## ERDJ2 (DnaJ protein ERDJ2) in Oryza sativa

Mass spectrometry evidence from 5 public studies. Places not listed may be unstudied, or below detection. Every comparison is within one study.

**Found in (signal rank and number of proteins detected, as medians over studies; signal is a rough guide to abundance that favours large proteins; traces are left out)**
seed: rank 1200 of 6000 (1 study)
leaf (Oryza sativa with Magnaporthe oryzae): rank 910 of 2300 (1 study)
leaf: rank 2800 of 6800 (4 studies, 1400 to 4300)
shoot: rank 2800 of 4300 (1 study)
shoot (Oryza sativa with Rhizoctonia solani): rank 2800 of 4300 (1 study)

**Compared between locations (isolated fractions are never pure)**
Oryza sativa | seed vs leaf | 2-fold higher (n=3)